sspA, Stringent starvation protein A in Pseudomonas putida

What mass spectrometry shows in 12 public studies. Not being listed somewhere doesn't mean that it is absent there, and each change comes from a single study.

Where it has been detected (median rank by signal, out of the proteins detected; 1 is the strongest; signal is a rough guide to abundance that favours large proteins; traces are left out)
* cultured cells; no. 1200 of 2000 (12 studies, middle half 1100 to 1300)

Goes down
* engineered Pseudomonas putida KT2440 strain grown in M9 minimal medium | L-malate added to D-alanine vs D-alanine alone | 1.7-fold (n=3)
* Pseudomonas putida KT2440 CRISPRi strains engineered for isoprenol production | CRISPRi PP_0813+PP_0814+PP_0815 vs control strain | 1.7-fold (n=3)